# Slc7a5, Large neutral amino acids transporter small subunit 1, Mus musculus [Q9Z127] (entries 1 to 174 of 348)

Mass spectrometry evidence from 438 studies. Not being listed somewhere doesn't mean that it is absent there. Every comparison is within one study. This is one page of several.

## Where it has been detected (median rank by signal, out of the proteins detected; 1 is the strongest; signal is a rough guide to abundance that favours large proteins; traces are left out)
• cancer-associated fibroblasts [no. 190 of 5500 (1 study)]
• brain endothelial cells [no. 280 of 3700 (6 studies, 98 to 660)]
• MEF cells [no. 580 of 5100 (1 study)]
• BMA3.1A7 cells [no. 620 of 5500 (1 study)]
• hippocampal neurons [no. 720 of 7300 (2 studies, 280 to 1200)]
• primary neurons [no. 840 of 9200 (1 study)]
• Pfa1 embryonic fibroblasts [no. 400 of 1900 (1 study)]
• J774A.1 cells [no. 850 of 5900 (1 study)]
• primary myoblasts [no. 720 of 4100 (1 study)]
• GT1-7 cells [no. 730 of 3700 (1 study)]
• pancreas [no. 890 of 4800 (4 studies, 620 to 1700)]
• Pfa1 cells [no. 840 of 4100 (1 study)]
• MIN6 cells [no. 1200 of 8300 (1 study)]
• IMG microglial cells [no. 1200 of 7700 (2 studies, 1000 to 1300)]
• CGR8 cells [no. 1000 of 6000 (1 study)]
• pancreatic cancer cells [no. 1100 of 7100 (1 study)]
• MutuDC cells [no. 1100 of 6400 (1 study)]
• mixed forebrain culture [no. 830 of 3300 (1 study)]
• Neuro-2a cells [no. 1000 of 5200 (4 studies, 540 to 1400)]
• dorsal root ganglion [no. 1300 of 7900 (3 studies, 1300 to 1600)]
• mIMCD-3 cells [no. 1100 of 5100 (2 studies, 780 to 1400)]
• cortical GFP-negative cells [no. 950 of 3900 (2 studies, 800 to 1100)]
• peritoneal mast cells [no. 1100 of 4700 (1 study)]
• RAW264.7 cells [no. 1200 of 5300 (3 studies, 640 to 2100)]
• cerebellum [no. 970 of 3500 (10 studies, middle half 790 to 1300)]
• cytotoxic T cells [no. 1300 of 6600 (5 studies, 1200 to 1600)]
• podocytes [no. 1400 of 7400 (1 study)]
• pre-B cells [no. 940 of 3100 (1 study)]
• brainstem [no. 1200 of 5000 (2 studies, 810 to 1600)]
• pancreatic epithelial cells [no. 1300 of 5400 (1 study)]
• ovary [no. 1500 of 6900 (2 studies, 1300 to 1700)]
• calvarial osteoblasts [no. 1300 of 4800 (1 study)]
• NIH-3T3 cells [no. 1300 of 5300 (6 studies, 900 to 2300)]
• cortical neurons [no. 1300 of 5200 (8 studies, middle half 830 to 2800)]
• testis [no. 1300 of 5200 (7 studies, 600 to 2300)]
• Th2 cells [no. 1600 of 7200 (2 studies, 1200 to 1900)]
• hematopoietic progenitor cells [no. 1500 of 6600 (1 study)]
• CT26 cells [no. 890 of 2100 (1 study)]
• lens [no. 1100 of 3100 (2 studies, 1000 to 1100)]
• pancreatic islets [no. 1500 of 5900 (5 studies, 100 to 4800)]
• CD8+ T cells [no. 1600 of 6500 (14 studies, middle half 1000 to 2500)]
• reticulocytes [no. 900 of 2000 (1 study)]
• sciatic nerve [no. 1700 of 6700 (4 studies, 1200 to 1800)]
• retina [no. 1400 of 4500 (10 studies, middle half 1300 to 1400)]
• hypothalamus [no. 1600 of 6000 (7 studies, 960 to 1900)]
• embryonic stem cells [no. 1500 of 5200 (20 studies, middle half 980 to 2400)]
• cerebral microvessels [no. 1000 of 2300 (1 study)]
• neural retina [no. 1600 of 5300 (1 study)]
• leukemia stem cells [no. 1700 of 6100 (2 studies, 910 to 2500)]
• spermatogonia [no. 1500 of 4600 (1 study)]
• RIL-175 cells [no. 960 of 1900 (1 study)]
• full-grown oocytes [no. 1400 of 3800 (2 studies, 880 to 1800)]
• mini-oocytes [no. 1700 of 6000 (1 study)]
• embryonic fibroblasts [no. 1600 of 5000 (25 studies, middle half 940 to 2100)]
• activated splenocytes [no. 1600 of 5000 (1 study)]
• muscle stem cells [no. 1700 of 5900 (2 studies, 1100 to 2400)]
• bone marrow [no. 2000 of 7600 (2 studies, 1400 to 2600)]
• round spermatids [no. 1700 of 5200 (1 study)]
• CLU177 cells [no. 1500 of 4100 (1 study)]
• lens fiber cells [no. 1100 of 2300 (1 study)]
• corpus callosum [no. 1700 of 5100 (2 studies, 1200 to 2100)]
• spinal cord [no. 1400 of 3400 (4 studies, 850 to 2200)]
• T-cell blasts [no. 1500 of 4100 (1 study)]
• CD4+ T cells [no. 2000 of 7100 (6 studies, 820 to 3900)]
• frontal cortex [no. 1500 of 4200 (1 study)]
• fibroblasts [no. 1900 of 6400 (2 studies, 1500 to 2300)]
• prostate [no. 1300 of 3100 (2 studies, 1300 to 1400)]
• cortical cultures [no. 1200 of 2700 (2 studies, 700 to 1800)]
• circle of Willis [no. 1500 of 4000 (1 study)]
• olfactory bulb [no. 1500 of 3600 (1 study)]
• oocytes [no. 1500 of 3700 (3 studies, 530 to 3800)]
• cortex [no. 1600 of 4200 (3 studies, 850 to 2600)]
• forebrain [no. 2100 of 7600 (1 study)]
• Th17 cells [no. 1700 of 4600 (2 studies, 1400 to 2000)]
• EpH4 cells [no. 1000 of 1800 (1 study)]
• spleen [no. 2300 of 8100 (7 studies, 950 to 4000)]
• brain [no. 1900 of 5700 (32 studies, middle half 1400 to 2700)]
• cecum [no. 1700 of 4200 (1 study)]
• BV-2 cells [no. 2000 of 6100 (4 studies, 1300 to 2800)]
• medial forebrain bundle [no. 1000 of 1500 (1 study)]
• lymph node fibroblastic reticular cells [no. 1400 of 2800 (1 study)]
• T cells [no. 2200 of 6800 (2 studies, 1100 to 3300)]
• NSC-34 cells [no. 2100 of 6300 (1 study)]
• lung tumor-derived cells [no. 1200 of 2000 (1 study)]
• cerebral cortex [no. 1900 of 4500 (13 studies, middle half 1700 to 3700)]
• astrocytes [no. 2200 of 6200 (1 study)]
• activated T cells [no. 1300 of 2300 (1 study)]
• bone marrow-derived dendritic cells [no. 1600 of 3200 (1 study)]
• paw skin [no. 2300 of 6900 (2 studies, 2000 to 2700)]
• embryonic cerebral cortex [no. 2200 of 6200 (2 studies)]
• stomach [no. 2500 of 7700 (3 studies, 2300 to 2500)]
• B16 cells [no. 2200 of 5600 (1 study)]
• MPC3 cells [no. 1500 of 2500 (1 study)]
• LM3 cells [no. 2200 of 5800 (1 study)]
• induced regulatory T cells [no. 1800 of 3800 (1 study)]
• neural stem cells [no. 1800 of 4000 (3 studies, 1500 to 2600)]
• gastruloids [no. 2100 of 5000 (1 study)]
• Hoxb8 progenitor cells [no. 2000 of 4800 (1 study)]
• lung adenocarcinoma cells [no. 2200 of 5500 (1 study)]
• cortical cultures (Mus musculus with Human alphaherpesvirus 1) [no. 1900 of 4100 (1 study)]
• Paneth cells (Mus musculus with Salmonella enterica) [no. 2000 of 4600 (1 study)]
• activated CD4+ T cells [no. 2000 of 4600 (2 studies, 1900 to 2100)]
• tenocytes [no. 2300 of 6200 (1 study)]
• hippocampus [no. 2100 of 4800 (26 studies, middle half 1400 to 2700)]
• dentate gyrus [no. 2100 of 4700 (1 study)]
• spinal cord macrophages [no. 2800 of 8400 (1 study)]
• mast cells [no. 2500 of 6600 (1 study)]
• small cell lung cancer cells [no. 2300 of 5700 (1 study)]
• NCU10K cells [no. 1900 of 3600 (1 study)]
• immortalized bone marrow-derived macrophages [no. 2200 of 5100 (3 studies, 860 to 2500)]
• cultured hippocampal neurons [no. 2100 of 4400 (1 study)]
• medial prefrontal cortex [no. 1600 of 2400 (1 study)]
• cortico-hippocampal neurons [no. 2000 of 3800 (1 study)]
• pancreatic cancer organoids [no. 2300 of 5100 (1 study)]
• inhibitory forebrain neurons [no. 2000 of 3800 (1 study)]
• blood progenitor cells [no. 3000 of 8300 (1 study)]
• lung tumor [no. 2500 of 5500 (1 study)]
• Paneth cells [no. 2200 of 4600 (1 study)]
• thymus [no. 3000 of 7900 (2 studies, 2900 to 3000)]
• spinal cord neural stem cells [no. 2500 of 5400 (1 study)]
• submandibular gland [no. 2100 of 3900 (1 study)]
• Hepa 1-6 cells [no. 2700 of 6100 (2 studies, 1400 to 4000)]
• intestinal organoids [no. 2500 of 5300 (2 studies, 2100 to 3000)]
• lineage-negative bone marrow cells [no. 2200 of 4000 (1 study)]
• microglia [no. 2800 of 6700 (6 studies, 2100 to 3600)]
• Hoxb8-FL cells [no. 1800 of 2600 (1 study)]
• LLC cells [no. 2600 of 5500 (1 study)]
• intestinal epithelial cells [no. 3000 of 7300 (1 study)]
• immortalized macrophages [no. 2500 of 4900 (1 study)]
• bone marrow inflammatory monocytes [no. 2900 of 6700 (1 study)]
• blood basophils [no. 2200 of 3700 (1 study)]
• neocortex [no. 2600 of 5100 (1 study)]
• kidney medullary cells [no. 2400 of 4200 (1 study)]
• B16-F10 cells [no. 3100 of 7400 (1 study)]
• heart [no. 2800 of 5800 (2 studies, 2700 to 2800)]
• Ba/F3 cells [no. 2700 of 5300 (2 studies, 2300 to 3100)]
• lymph node T cells [no. 3100 of 7000 (1 study)]
• colon [no. 3600 of 9400 (2 studies, 3000 to 4300)]
• nucleus pulposus [no. 2500 of 4300 (1 study)]
• lung [no. 3500 of 8400 (5 studies, 3200 to 6200)]
• granulosa cells [no. 2200 of 3200 (1 study)]
• naive CD4+ T cells [no. 2400 of 3800 (3 studies, 330 to 3100)]
• prefrontal cortex [no. 2900 of 5500 (2 studies, 2100 to 3600)]
• hippocampal CA pyramidal cell layer [no. 2400 of 3800 (1 study)]
• sperm [no. 2700 of 4700 (2 studies, 2300 to 3100)]
• thalamus [no. 3700 of 8800 (1 study)]
• nucleus accumbens [no. 2900 of 5400 (1 study)]
• C2C12 myotubes [no. 2400 of 3700 (4 studies, 1300 to 4700)]
• bone marrow pro/pre-B cells [no. 2600 of 4200 (1 study)]
• posterior presomitic mesoderm [no. 3500 of 7400 (1 study)]
• large intestine [no. 3500 of 7300 (1 study)]
• sublingual gland [no. 2500 of 3900 (1 study)]
• muscle [no. 2400 of 3500 (1 study)]
• blastocyst [no. 2700 of 4400 (3 studies, 700 to 3800)]
• embryo [no. 3000 of 5400 (2 studies, 2900 to 3100)]
• hepatoma cells [no. 3900 of 8600 (1 study)]
• back skin [no. 2500 of 3600 (1 study)]
• liver-recruited macrophages [no. 2900 of 4600 (1 study)]
• forebrain excitatory neurons [no. 2900 of 4700 (1 study)]
• cortical astrocytes [no. 3500 of 6500 (1 study)]
• subcutaneous white adipose tissue [no. 3300 of 5900 (2 studies, 2400 to 4200)]
• anterior presomitic mesoderm [no. 3800 of 7500 (1 study)]
• MII oocytes [no. 3200 of 5200 (2 studies, 3000 to 3300)]
• colon epithelial cells [no. 3400 of 6200 (2 studies, 1600 to 5200)]
• somites [no. 3800 of 7500 (1 study)]
• late 2-cell embryo [no. 3200 of 5200 (2 studies, 3100 to 3200)]
• liver sinusoidal endothelial cells [no. 3600 of 6500 (1 study)]
• hippocampal graft (Homo sapiens with Mus musculus) [no. 3900 of 7600 (1 study)]
• lung fibroblasts [no. 3800 of 7100 (1 study)]
• head [no. 3400 of 5800 (1 study)]
• striatum [no. 3400 of 5700 (5 studies, 1800 to 5700)]
• cortical neurons (Mus musculus with West Nile virus) [no. 3200 of 4800 (1 study)]
• late 1-cell embryo [no. 3300 of 5200 (2 studies, 3200 to 3400)]
• cultured microglia [no. 3900 of 7000 (1 study)]